Protein content of normal human frontal cortex from autopsy (1 to 407 of 3670)

Frontal cortex was collected at autopsy from individuals without brain pathology, pooled, and digested with trypsin. Proteins were measured by label-free LC-MS/MS and ranked by chromatographic peak area. The frontal cortex is grey matter rich in neurons, with underlying white matter that holds myelinating oligodendrocytes and astrocytes.

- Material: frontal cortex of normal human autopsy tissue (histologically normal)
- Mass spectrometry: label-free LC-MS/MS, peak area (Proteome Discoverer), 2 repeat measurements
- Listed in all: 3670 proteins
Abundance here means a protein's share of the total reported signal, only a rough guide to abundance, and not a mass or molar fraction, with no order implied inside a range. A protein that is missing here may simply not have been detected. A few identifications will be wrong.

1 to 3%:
- ACTA2, Actin, aortic smooth muscle
- ACTB, Actin, cytoplasmic 1
- ACTBL2, Beta-actin-like protein 2
- DPYSL2, Dihydropyrimidinase-related protein 2
- GAPDH, Glyceraldehyde-3-phosphate dehydrogenase
- HBB, Hemoglobin subunit beta
- MBP, Myelin basic protein
- PLP1, Myelin proteolipid protein
- TUBA1C, Tubulin alpha-1C chain
- TUBA4A, Tubulin alpha-4A chain
- TUBA8, Tubulin alpha-8 chain

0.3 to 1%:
- ALB, Albumin
- ALDOA, Fructose-bisphosphate aldolase A
- ALDOC, Fructose-bisphosphate aldolase C
- ATP1A3, Sodium/potassium-transporting ATPase subunit alpha-3
- ATP5F1A, ATP synthase F(1) complex subunit alpha, mitochondrial
- ATP5F1B, ATP synthase F(1) complex subunit beta, mitochondrial
- BASP1, Brain acid soluble protein 1
- CALM2, Calmodulin-2
- CAMK2A, Calcium/calmodulin-dependent protein kinase type II subunit alpha
- CKB, Creatine kinase B-type
- CRMP1, Dihydropyrimidinase-related protein 1
- ENO1, Alpha-enolase
- ENO2, Gamma-enolase
- ENO3, Beta-enolase
- GFAP, Glial fibrillary acidic protein
- GNA12, Guanine nucleotide-binding protein subunit alpha-12
- GNAO1, Guanine nucleotide-binding protein G(o) subunit alpha
- H2BC1, Histone H2B type 1-A
- HBA1, Hemoglobin subunit alpha
- HBD, Hemoglobin subunit delta
- HSP90AA1, Heat shock protein HSP 90-alpha
- HSP90AB1, Heat shock protein HSP 90-beta
- HSPA1B, Heat shock 70 kDa protein 1B
- HSPA2, Heat shock-related 70 kDa protein 2
- HSPA6, Heat shock 70 kDa protein 6
- HSPA8, Heat shock cognate 71 kDa protein
- MDH1, Malate dehydrogenase, cytoplasmic
- MDH2, Malate dehydrogenase, mitochondrial
- NEFM, Neurofilament medium polypeptide
- PEBP1, Phosphatidylethanolamine-binding protein 1
- PGK1, Phosphoglycerate kinase 1
- PKM, Pyruvate kinase PKM
- TUBB, Tubulin beta chain
- TUBB2A, Tubulin beta-2A chain
- TUBB2B, Tubulin beta-2B chain
- TUBB3, Tubulin beta-3 chain
- TUBB4A, Tubulin beta-4A chain
- TUBB4B, Tubulin beta-4B chain
- TUBB6, Tubulin beta-6 chain
- UCHL1, Ubiquitin carboxyl-terminal hydrolase isozyme L1
- YWHAZ, 14-3-3 protein zeta/delta

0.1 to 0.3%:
- ACO2, Aconitate hydratase, mitochondrial
- ATP12A, Potassium-transporting ATPase alpha chain 2
- ATP1A1, Sodium/potassium-transporting ATPase subunit alpha-1
- ATP1A2, Sodium/potassium-transporting ATPase subunit alpha-2
- ATP1B1, Sodium/potassium-transporting ATPase subunit beta-1
- ATP5PO, ATP synthase peripheral stalk subunit OSCP, mitochondrial
- ATP6V1A, V-type proton ATPase catalytic subunit A
- ATP6V1B2, V-type proton ATPase subunit B, brain isoform
- CAMK2B, Calcium/calmodulin-dependent protein kinase type II subunit beta
- CAMK2D, Calcium/calmodulin-dependent protein kinase type II subunit delta
- CAMK2G, Calcium/calmodulin-dependent protein kinase type II subunit gamma
- CBR1, Carbonyl reductase [NADPH] 1
- CBR3, Carbonyl reductase [NADPH] 3
- CD81, CD81 antigen
- CD9, CD9 antigen
- CFL1, Cofilin-1
- CLTC, Clathrin heavy chain 1
- CLTCL1, Clathrin heavy chain 2
- CNP, 2',3'-cyclic-nucleotide 3'-phosphodiesterase
- COX6A1, Cytochrome c oxidase subunit 6A1, mitochondrial
- COX7A2, Cytochrome c oxidase subunit 7A2, mitochondrial
- CRYAB, Alpha-crystallin B chain
- DNM1, Dynamin-1
- GAP43, Neuromodulin
- GDI1, Rab GDP dissociation inhibitor alpha
- GLUD1, Glutamate dehydrogenase 1, mitochondrial
- GLUL, Glutamine synthetase
- GNA13, Guanine nucleotide-binding protein subunit alpha-13
- GNAI1, Guanine nucleotide-binding protein G(i) subunit alpha-1
- GNAI2, Guanine nucleotide-binding protein G(i) subunit alpha-2
- GNAI3, Guanine nucleotide-binding protein G(i) subunit alpha-3
- GNAL, Guanine nucleotide-binding protein G(olf) subunit alpha
- GNAS, Guanine nucleotide-binding protein G(s) subunit alpha isoforms XLas
- GNB1, Guanine nucleotide-binding protein G(I)/G(S)/G(T) subunit beta-1
- GNB2, Guanine nucleotide-binding protein G(I)/G(S)/G(T) subunit beta-2
- GNB4, Guanine nucleotide-binding protein subunit beta-4
- GOT1, Aspartate aminotransferase, cytoplasmic
- GOT2, Aspartate aminotransferase, mitochondrial
- GPI, Glucose-6-phosphate isomerase
- GPM6A, Neuronal membrane glycoprotein M6-a
- H2AC20, Histone H2A type 2-C
- H2AC21, Histone H2A type 2-B
- H2AC6, Histone H2A type 1-C
- H2AX, Histone H2AX
- H2AZ1, Histone H2A.Z
- H2BC12, Histone H2B type 1-K
- H2BC26, Histone H2B type 3-B
- H3-3A, Histone H3.3
- H3C15, Histone H3.2
- H4C1, Histone H4
- HSPA1L, Heat shock 70 kDa protein 1-like
- HSPA5, Endoplasmic reticulum chaperone BiP
- HSPD1, 60 kDa heat shock protein, mitochondrial
- IDH2, Isocitrate dehydrogenase [NADP], mitochondrial
- INA, Alpha-internexin
- KRT85, Keratin, type II cuticular Hb5
- LDHA, L-lactate dehydrogenase A chain
- LDHB, L-lactate dehydrogenase B chain
- LDHC, L-lactate dehydrogenase C chain
- MAP1B, Microtubule-associated protein 1B
- NEFH, Neurofilament heavy polypeptide
- NEFL, Neurofilament light polypeptide
- NSF, Vesicle-fusing ATPase
- PGAM1, Phosphoglycerate mutase 1
- PKLR, Pyruvate kinase PKLR
- PPIA, Peptidyl-prolyl cis-trans isomerase A
- PPP2R1A, Serine/threonine-protein phosphatase 2A 65 kDa regulatory subunit A alpha isoform
- PRDX1, Peroxiredoxin-1
- PRDX2, Peroxiredoxin-2
- PRDX5, Peroxiredoxin-5, mitochondrial
- PSAP, Prosaposin
- QDPR, Dihydropteridine reductase
- RAB10, Ras-related protein Rab-10
- RAB15, Ras-related protein Rab-15
- RAB1A, Ras-related protein Rab-1A
- RAB1B, Ras-related protein Rab-1B
- RAB30, Ras-related protein Rab-30
- RAB33B, Ras-related protein Rab-33B
- RAB37, Ras-related protein Rab-37
- RAB3A, Ras-related protein Rab-3A
- RAB3B, Ras-related protein Rab-3B
- RAB3C, Ras-related protein Rab-3C
- RAB3D, Ras-related protein Rab-3D
- RAB43, Ras-related protein Rab-43
- RAB8A, Ras-related protein Rab-8A
- RAB8B, Ras-related protein Rab-8B
- SLC1A2, Excitatory amino acid transporter 2
- SLC1A3, Excitatory amino acid transporter 1
- SLC25A3, Solute carrier family 25 member 3
- SLC25A31, ADP/ATP translocase 4
- SLC25A4, ADP/ATP translocase 1
- SLC25A5, ADP/ATP translocase 2
- SLC25A6, ADP/ATP translocase 3
- SNAP91, Clathrin coat assembly protein AP180
- SNCB, Beta-synuclein
- SOD1, Superoxide dismutase [Cu-Zn]
- SPTAN1, Spectrin alpha chain, non-erythrocytic 1
- SPTBN1, Spectrin beta chain, non-erythrocytic 1
- STX1B, Syntaxin-1B
- STXBP1, Syntaxin-binding protein 1
- SYN1, Synapsin-1
- SYN2, Synapsin-2
- THY1, Thy-1 membrane glycoprotein
- TNR, Tenascin-R
- TPI1, Triosephosphate isomerase
- TRAP1, Heat shock protein 75 kDa, mitochondrial
- TUBB8, Tubulin beta-8 chain
- VAMP2, Vesicle-associated membrane protein 2
- VCAN, Versican core protein
- VDAC1, Non-selective voltage-gated ion channel VDAC1
- VDAC2, Non-selective voltage-gated ion channel VDAC2
- VIM, Vimentin
- YWHAB, 14-3-3 protein beta/alpha
- YWHAE, 14-3-3 protein epsilon
- YWHAG, 14-3-3 protein gamma
- YWHAH, 14-3-3 protein eta
- YWHAQ, 14-3-3 protein theta

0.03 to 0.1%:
- ABAT, 4-aminobutyrate aminotransferase, mitochondrial
- ACAT1, Acetyl-CoA acetyltransferase, mitochondrial
- ACOT7, Cytosolic acyl coenzyme A thioester hydrolase
- ACTN1, Alpha-actinin-1
- ACTN4, Alpha-actinin-4
- ACTR1A, Alpha-centractin
- ACTR1B, Beta-centractin
- ADD1, Alpha-adducin
- AK1, Adenylate kinase isoenzyme 1
- ALDH2, Aldehyde dehydrogenase, mitochondrial
- ALDH5A1, Succinate-semialdehyde dehydrogenase, mitochondrial
- ALDH6A1, Methylmalonate-semialdehyde/malonate-semialdehyde dehydrogenase [acylating], mitochondrial
- ALDH7A1, Alpha-aminoadipic semialdehyde dehydrogenase
- AMPH, Amphiphysin
- ANK2, Ankyrin-2
- ANXA6, Annexin A6
- AP1B1, AP-1 complex subunit beta-1
- AP2A1, AP-2 complex subunit alpha-1
- AP2A2, AP-2 complex subunit alpha-2
- AP2B1, AP-2 complex subunit beta
- ARGLU1, Arginine and glutamate-rich protein 1
- ARHGDIA, Rho GDP-dissociation inhibitor 1
- ATP2B1, Plasma membrane calcium-transporting ATPase 1
- ATP2B2, Plasma membrane calcium-transporting ATPase 2
- ATP2B3, Plasma membrane calcium-transporting ATPase 3
- ATP2B4, Plasma membrane calcium-transporting ATPase 4
- ATP4A, Potassium-transporting ATPase alpha chain 1
- ATP5F1C, ATP synthase F(1) complex subunit gamma, mitochondrial
- ATP5MG, ATP synthase F(0) complex subunit g, mitochondrial
- ATP5PB, ATP synthase peripheral stalk subunit b, mitochondrial
- ATP5PD, ATP synthase peripheral stalk subunit d, mitochondrial
- ATP5PF, ATP synthase peripheral stalk subunit F6, mitochondrial
- ATP6V0A1, V-type proton ATPase 116 kDa subunit a 1
- ATP6V0D1, V-type proton ATPase subunit d 1
- ATP6V1B1, V-type proton ATPase subunit B, kidney isoform
- ATP6V1E1, V-type proton ATPase subunit E 1
- BCAN, Brevican core protein
- BIN1, Myc box-dependent-interacting protein 1
- CA2, Carbonic anhydrase 2
- CADM3, Cell adhesion molecule 3
- CAND1, Cullin-associated NEDD8-dissociated protein 1
- CANX, Calnexin
- CAP2, Adenylyl cyclase-associated protein 2
- CD47, Leukocyte surface antigen CD47
- CD59, CD59 glycoprotein
- CFL2, Cofilin-2
- CKMT1A, Creatine kinase U-type, mitochondrial
- CKMT2, Creatine kinase S-type, mitochondrial
- CLU, Clusterin
- CNDP2, Cytosolic non-specific dipeptidase
- CNTN1, Contactin-1
- COX4I1, Cytochrome c oxidase subunit 4 isoform 1, mitochondrial
- COX5B, Cytochrome c oxidase subunit 5B, mitochondrial
- COX6B1, Cytochrome c oxidase subunit 6B1
- COX7C, Cytochrome c oxidase subunit 7C, mitochondrial
- CRYM, Ketimine reductase mu-crystallin
- CS, Citrate synthase, mitochondrial
- CSRP1, Cysteine and glycine-rich protein 1
- CTSD, Cathepsin D
- DDAH1, N(G),N(G)-dimethylarginine dimethylaminohydrolase 1
- DES, Desmin
- DLAT, Dihydrolipoyllysine-residue acetyltransferase component of pyruvate dehydrogenase complex, mitochondrial
- DNM2, Dynamin-2
- DNM3, Dynamin-3
- DPYSL3, Dihydropyrimidinase-related protein 3
- DYNC1H1, Cytoplasmic dynein 1 heavy chain 1
- DYNLL1, Dynein light chain 1, cytoplasmic
- DYNLL2, Dynein light chain 2, cytoplasmic
- EEF1A1, Elongation factor 1-alpha 1
- EEF1A2, Elongation factor 1-alpha 2
- EEF1B2, Elongation factor 1-beta
- EPB41L1, Band 4.1-like protein 1
- EPB41L3, Band 4.1-like protein 3
- FBXO2, F-box only protein 2
- FH, Fumarate hydratase, mitochondrial
- FSCN1, Fascin
- GDA, Guanine deaminase
- GDI2, Rab GDP dissociation inhibitor beta
- GLS, Glutaminase kidney isoform, mitochondrial
- GLUD2, Glutamate dehydrogenase 2, mitochondrial
- GSN, Gelsolin
- GSTM3, Glutathione S-transferase Mu 3
- GSTO1, Glutathione S-transferase omega-1
- GSTP1, Glutathione S-transferase P
- H1-3, Histone H1.3
- H1-4, Histone H1.4
- HAPLN2, Hyaluronan and proteoglycan link protein 2
- HBZ, Hemoglobin subunit zeta
- HINT1, Adenosine 5'-monophosphoramidase HINT1
- HK1, Hexokinase-1
- HK2, Hexokinase-2
- HKDC1, Hexokinase HKDC1
- HNRNPD, Heterogeneous nuclear ribonucleoprotein D0
- HNRNPK, Heterogeneous nuclear ribonucleoprotein K
- HP, Haptoglobin
- HSP90AA5P, Putative heat shock protein HSP 90-alpha A5
- HSP90AB3P, Putative heat shock protein HSP 90-beta-3
- HSP90AB4P, Putative heat shock protein HSP 90-beta 4
- HSP90B1, Endoplasmin
- HSPA12A, Heat shock 70 kDa protein 12A
- HSPA4, Heat shock 70 kDa protein 4
- HSPA4L, Heat shock 70 kDa protein 4L
- HSPA9, Stress-70 protein, mitochondrial
- HSPB1, Heat shock protein beta-1
- HSPE1, 10 kDa heat shock protein, mitochondrial
- HSPH1, Heat shock protein 105 kDa
- IDH3A, Isocitrate dehydrogenase [NAD] subunit alpha, mitochondrial
- IDH3G, Isocitrate dehydrogenase [NAD] subunit gamma, mitochondrial
- IGSF8, Immunoglobulin superfamily member 8
- IMMT, MICOS complex subunit MIC60
- KRT5, Keratin, type II cytoskeletal 5
- KRT6A, Keratin, type II cytoskeletal 6A
- KRT6B, Keratin, type II cytoskeletal 6B
- KRT7, Keratin, type II cytoskeletal 7
- KRT79, Keratin, type II cytoskeletal 79
- KRT8, Keratin, type II cytoskeletal 8
- LANCL1, Glutathione S-transferase LANCL1
- LGALS1, Galectin-1
- MAP1A, Microtubule-associated protein 1A
- MAP2, Microtubule-associated protein 2
- MAP6, Microtubule-associated protein 6
- MAPK1, Mitogen-activated protein kinase 1
- MAPK3, Mitogen-activated protein kinase 3
- MAPT, Microtubule-associated protein tau
- MGST3, Glutathione S-transferase 3, mitochondrial
- MIF, Macrophage migration inhibitory factor
- MOG, Myelin-oligodendrocyte glycoprotein
- MT-CO2, Cytochrome c oxidase subunit 2
- MT1G, Metallothionein-1G
- NAPB, Beta-soluble NSF attachment protein
- NCAM1, Neural cell adhesion molecule 1
- NCDN, Neurochondrin
- NDUFA4, Cytochrome c oxidase subunit NDUFA4
- NDUFA5, NADH dehydrogenase [ubiquinone] 1 alpha subcomplex subunit 5
- NDUFS1, NADH-ubiquinone oxidoreductase 75 kDa subunit, mitochondrial
- NDUFS3, NADH dehydrogenase [ubiquinone] iron-sulfur protein 3, mitochondrial
- NDUFV1, NADH dehydrogenase [ubiquinone] flavoprotein 1, mitochondrial
- NDUFV2, NADH dehydrogenase [ubiquinone] flavoprotein 2, mitochondrial
- NFASC, Neurofascin
- NNT, NAD(P) transhydrogenase, mitochondrial
- NPEPPS, Puromycin-sensitive aminopeptidase
- NRCAM, Neuronal cell adhesion molecule
- OXCT1, Succinyl-CoA:3-ketoacid coenzyme A transferase 1, mitochondrial
- PACSIN1, Protein kinase C and casein kinase substrate in neurons protein 1
- PARK7, Parkinson disease protein 7
- PCBP1, Poly(rC)-binding protein 1
- PCBP2, Poly(rC)-binding protein 2
- PCBP3, Poly(rC)-binding protein 3
- PCMT1, Protein-L-isoaspartate(D-aspartate) O-methyltransferase
- PDHB, Pyruvate dehydrogenase E1 component subunit beta, mitochondrial
- PEA15, Astrocytic phosphoprotein PEA-15
- PFKM, ATP-dependent 6-phosphofructokinase, muscle type
- PFN1, Profilin-1
- PGAM2, Phosphoglycerate mutase 2
- PGK2, Phosphoglycerate kinase 2
- PHB1, Prohibitin 1
- PHB2, Prohibitin-2
- PHGDH, D-3-phosphoglycerate dehydrogenase
- PICALM, Phosphatidylinositol-binding clathrin assembly protein
- PLEC, Plectin
- PPP3CA, Protein phosphatase 3 catalytic subunit alpha
- PPP3CB, Serine/threonine-protein phosphatase 2B catalytic subunit beta isoform
- PRDX3, Thioredoxin-dependent peroxide reductase, mitochondrial
- PRDX6, Peroxiredoxin-6
- PRRT2, Proline-rich transmembrane protein 2
- PTGES3, Prostaglandin E synthase 3
- PTPRZ1, Receptor-type tyrosine-protein phosphatase zeta
- PYGB, Glycogen phosphorylase, brain form
- PYGL, Glycogen phosphorylase, liver form
- PYGM, Glycogen phosphorylase, muscle form
- RAB12, Ras-related protein Rab-12
- RAB13, Ras-related protein Rab-13
- RAB14, Ras-related protein Rab-14
- RAB35, Ras-related protein Rab-35
- RAB39B, Ras-related protein Rab-39B
- RAB4A, Ras-related protein Rab-4A
- RAB4B, Ras-related protein Rab-4B
- RAB6A, Ras-related protein Rab-6A
- RAB6B, Ras-related protein Rab-6B
- RAB7A, Ras-related protein Rab-7a
- RAC1, Ras-related C3 botulinum toxin substrate 1
- RAC2, Ras-related C3 botulinum toxin substrate 2
- RAC3, Ras-related C3 botulinum toxin substrate 3
- RAN, GTP-binding nuclear protein Ran
- RHOA, Transforming protein RhoA
- RTN1, Reticulon-1
- RTN4, Reticulon-4
- S100B, Protein S100-B
- SCRN1, Secernin-1
- SEPTIN11, Septin-11
- SEPTIN14, Septin-14
- SEPTIN5, Septin-5
- SEPTIN6, Septin-6
- SEPTIN7, Septin-7
- SEPTIN8, Septin-8
- SFN, 14-3-3 protein sigma
- SH3GL1, Endophilin-A2
- SH3GL2, Endophilin-A1
- SIRPA, Tyrosine-protein phosphatase non-receptor type substrate 1
- SIRT2, NAD-dependent protein deacetylase sirtuin-2
- SLC25A11, Mitochondrial 2-oxoglutarate/malate carrier protein
- SLC25A12, Electrogenic aspartate/glutamate antiporter SLC25A12, mitochondrial
- SLC3A2, Amino acid transporter heavy chain SLC3A2
- SNAP25, Synaptosomal-associated protein 25
- SNCA, Alpha-synuclein
- SNCG, Gamma-synuclein
- ST13, Hsc70-interacting protein
- STMN1, Stathmin
- STMN2, Stathmin-2
- STX1A, Syntaxin-1A
- SUCLA2, Succinate--CoA ligase [ADP-forming] subunit beta, mitochondrial
- SUCLG1, Succinate--CoA ligase [ADP/GDP-forming] subunit alpha, mitochondrial
- SYNGR1, Synaptogyrin-1
- SYNGR3, Synaptogyrin-3
- SYP, Synaptophysin
- SYT1, Synaptotagmin-1
- TALDO1, Transaldolase
- TKT, Transketolase
- TMSB4X, Thymosin beta-4
- TPM1, Tropomyosin alpha-1 chain
- TPM2, Tropomyosin beta chain
- TPM3, Tropomyosin alpha-3 chain
- TPM4, Tropomyosin alpha-4 chain
- TPPP, Tubulin polymerization-promoting protein
- TUBAL3, Tubulin alpha chain-like 3
- TUBB1, Tubulin beta-1 chain
- TUFM, Elongation factor Tu, mitochondrial
- UBA1, Ubiquitin-like modifier-activating enzyme 1
- UBE2D2, Ubiquitin-conjugating enzyme E2 D2
- UBE2N, Ubiquitin-conjugating enzyme E2 N
- UQCRC1, Cytochrome b-c1 complex subunit 1, mitochondrial
- UQCRC2, Cytochrome b-c1 complex subunit 2, mitochondrial
- UQCRQ, Cytochrome b-c1 complex subunit 8
- URB2, Unhealthy ribosome biogenesis protein 2 homolog
- VCP, Transitional endoplasmic reticulum ATPase
- VDAC3, Non-selective voltage-gated ion channel VDAC3
- VSNL1, Visinin-like protein 1
- XPNPEP3, Xaa-Pro aminopeptidase 3

Myelin basic protein and proteolipid protein rank alongside neuronal proteins such as DPYSL2, CAMK2A, UCHL1 and gamma-enolase, and the astrocyte filament GFAP is also prominent. This reflects a mix of grey and white matter. Adult hemoglobin chains and albumin come from blood retained in the post-mortem tissue.